# histidinol-phosphatase (Os07g0191000) in Oryza sativa

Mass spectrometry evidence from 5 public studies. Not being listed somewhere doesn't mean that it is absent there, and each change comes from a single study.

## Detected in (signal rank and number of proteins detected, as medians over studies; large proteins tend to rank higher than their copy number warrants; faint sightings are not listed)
seed; #1100 of 6000 (1 study)
shoot (Oryza sativa with Rhizoctonia solani); #2400 of 4300 (1 study)
shoot; #2500 of 4300 (1 study)
leaf; #3400 of 7800 (3 studies, 1500 to 4300)
seedling; #2600 of 4200 (1 study)

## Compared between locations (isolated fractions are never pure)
seed vs leaf, in Oryza sativa: 1.5-fold higher (n=3)